# fdhD (Sulfur carrier protein FdhD) in Escherichia coli [P32177]

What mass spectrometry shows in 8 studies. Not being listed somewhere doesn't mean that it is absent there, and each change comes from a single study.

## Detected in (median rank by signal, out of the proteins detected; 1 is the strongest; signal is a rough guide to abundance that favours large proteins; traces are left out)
cultured cells	no. 1100 of 2100 (5 studies, 540 to 1500)
cultured cells (Escherichia coli with Escherichia phage hildybeyeler)	no. 1400 of 2400 (1 study)
cultured cells (Escherichia coli with Escherichia virus T7)	no. 1700 of 2700 (1 study)

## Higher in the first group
Escherichia coli K-12 cells growing in LB | 90 min outgrowth vs stationary phase (0 min) | 3.5× (n=2)
formatotrophic engineered Escherichia coli strains carrying a mevalonate pathway plasmid, grown on formate and glucose | K4M-derived strains (cnFDH) vs K4e parent (psFDH), during mevalonate production | quantified only in K4M-derived (n=4)
engineered formatotrophic Escherichia coli K4 strains carrying the mevalonate pathway plasmid | evolved K4Me1 vs K4e parental strain, during mevalonate production | quantified only in K4Me1 (n=4)
engineered formatotrophic Escherichia coli K4 strains carrying the mevalonate pathway plasmid | evolved K4Me2 vs K4e parental strain, during mevalonate production | quantified only in K4Me2 (n=4)
engineered formatotrophic Escherichia coli K4 strains | K4M* strain vs K4e parental strain | quantified only in K4M* (n=3)
engineered formatotrophic Escherichia coli K4 strains | evolved K4Me1 vs K4e parental strain | quantified only in K4Me1 (n=3)
engineered formatotrophic Escherichia coli K4 strains | evolved K4Me2 vs K4e parental strain | quantified only in K4Me2 (n=3)